## Rattus norvegicus Nars1 (Asparagine--tRNA ligase, cytoplasmic) [F1LPV0]

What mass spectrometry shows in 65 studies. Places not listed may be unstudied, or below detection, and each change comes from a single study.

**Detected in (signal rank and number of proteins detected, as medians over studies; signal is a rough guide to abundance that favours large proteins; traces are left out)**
• cortical neurons; no. 200 of 4700 (1 study)
• cardiac fibroblasts; no. 200 of 2800 (1 study)
• submandibular gland; no. 290 of 4700 (1 study)
• cardiomyocyte-neuron co-culture; no. 220 of 2500 (1 study)
• astrocytes; no. 330 of 3700 (1 study)
• prostate; no. 340 of 3900 (1 study)
• PC12 cells; no. 410 of 3900 (1 study)
• INS-1 cells; no. 480 of 5000 (1 study)
• trigeminal ganglion; no. 500 of 4800 (1 study)
• cultured neuronal cells; no. 590 of 6300 (1 study)
• INS-1E cells; no. 610 of 6300 (2 studies, 540 to 680)
• RCS cells; no. 480 of 3400 (1 study)
• NR8383 cells; no. 690 of 6000 (1 study)
• bone marrow mesenchymal stromal cells; no. 830 of 7300 (1 study)
• medial amygdala; no. 690 of 4500 (1 study)
• hippocampus; no. 760 of 4400 (9 studies, middle half 680 to 920)
• frontal cortex; no. 870 of 5800 (2 studies, 770 to 980)
• medial prefrontal cortex; no. 810 of 4500 (1 study)
• cerebellar white matter; no. 850 of 4900 (1 study)
• spinal cord; no. 1000 of 6700 (2 studies, 360 to 1700)
• lung; no. 1200 of 7600 (2 studies, 1100 to 1400)
• cardiomyocytes; no. 860 of 3500 (2 studies, 250 to 1500)
• nucleus accumbens; no. 1100 of 5900 (2 studies, 1000 to 1300)
• neocortex; no. 840 of 3300 (1 study)
• liver; no. 900 of 3500 (7 studies, 680 to 1100)
• cerebellum molecular layer; no. 1100 of 5100 (1 study)
• primary hepatocytes; no. 760 of 2200 (1 study)
• visual cortex; no. 750 of 1900 (1 study)
• ovary; no. 840 of 2400 (1 study)
• brain; no. 1000 of 3300 (4 studies, 750 to 1900)
• testis; no. 1200 of 4400 (2 studies, 1100 to 1300)
• skeletal muscle; no. 1100 of 3400 (1 study)
• spinal dorsal horn; no. 760 of 1700 (1 study)
• kidney; no. 1500 of 6200 (4 studies, 1300 to 2100)
• ependymal cells; no. 650 of 1100 (1 study)
• blood; no. 720 of 1400 (1 study)
• biotube graft; no. 860 of 1600 (1 study)
• bronchoalveolar lavage fluid; no. 760 of 1100 (1 study)
• heart; no. 1600 of 4400 (5 studies, 920 to 1800)
• cochlea; no. 1100 of 2000 (1 study)
• cerebral cortex; no. 1500 of 3900 (1 study)
• atrial cardiomyocytes; no. 1700 of 4400 (1 study)
• heart left ventricle; no. 1600 of 3300 (2 studies, 1600 to 1700)
• kidney tubules; no. 2300 of 5900 (1 study)
• glomerulus; no. 2400 of 6200 (1 study)

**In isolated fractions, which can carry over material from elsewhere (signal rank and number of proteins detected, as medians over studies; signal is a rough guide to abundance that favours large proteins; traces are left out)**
• INS-1E cells, cytoplasm; no. 280 of 6800 (1 study)
• frontal cortex, synaptosomes; no. 1100 of 6700 (1 study)
• hippocampus, synaptoneurosomes; no. 1100 of 3800 (1 study)

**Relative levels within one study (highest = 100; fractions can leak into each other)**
• fractions of INS-1E cells: cytoplasm 100, whole 27, membranes 1, nucleus 1

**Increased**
• angiotumoroids of primary rat breast tumor cells co-cultured with adipose-derived microvascular fragments in low-attachment culture vs spheroids of rat adipose-derived microvascular fragments grown in low-attachment culture; angiotumoroid (tumor cells plus microvascular fragments) vs microvascular fragment spheroid: 1.7x (n=4)

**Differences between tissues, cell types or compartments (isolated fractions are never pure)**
• femoral bone tissue of rats; defect callus with scaffold vs contralateral bone, diabetic rats, 21 days: 1.9x lower (n=4)
• Rattus norvegicus INS-1E cells; cytoplasm vs total lysate: 2.7x higher (n=3)
• Rattus norvegicus INS-1E cells; membrane fraction vs total lysate: 30x lower (n=3)
• Rattus norvegicus INS-1E cells; nucleus vs total lysate: 24x lower (n=3)